**PolG1 (DNA polymerase subunit gamma-1, mitochondrial), Drosophila melanogaster**

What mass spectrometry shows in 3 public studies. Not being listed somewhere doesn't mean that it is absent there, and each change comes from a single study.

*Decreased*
  additional heterozygous Xrp1 M2-73 mutation vs RpS3 heterozygous mutant alone, in wing imaginal discs of third-instar larvae of Drosophila melanogaster: 1.6x (n=3)

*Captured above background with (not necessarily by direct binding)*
  formaldehyde crosslinked vs non-crosslinked, in oligo-dT polyA+ RNA pull-downs from Drosophila S2 cells: quantified only in FA (n=3)
  double-stranded ISD vs single-stranded ISD DNA, in nucleic acid affinity pull-downs from lysates of whole Drosophila melanogaster flies: 5.3x (n=3)